## DMRTA1, Doublesex- and mab-3-related transcription factor A1 in Homo sapiens [Q5VZB9]

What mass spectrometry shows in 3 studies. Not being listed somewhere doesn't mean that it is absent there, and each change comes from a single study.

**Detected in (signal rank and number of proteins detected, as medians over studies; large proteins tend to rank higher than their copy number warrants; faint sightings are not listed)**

embryoid bodies — no. 5000 of 7200 (1 study)

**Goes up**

embryoid bodies vs iPSCs, in embryoid bodies differentiated from human hi12 iPSCs vs human hi12 induced pluripotent stem cells: 1.9-fold (n=3)
day 3 of neuronal differentiation vs undifferentiated iPSCs, in human KOLF2.1J iPSCs differentiated into neurons in culture: 520-fold (n=5)
day 7 of differentiation vs day 0 iPSCs, in human Ff-I01 iPSCs differentiated into hepatocyte-like cells in 2D culture: 3.5-fold (n=3)
day 9 of differentiation vs day 0 iPSCs, in human Ff-I01 iPSCs differentiated into hepatocyte-like cells in 2D culture: 2.6-fold (n=3)
day 11 of differentiation vs day 0 iPSCs, in human Ff-I01 iPSCs differentiated into hepatocyte-like cells in 2D culture: 2.6-fold (n=3)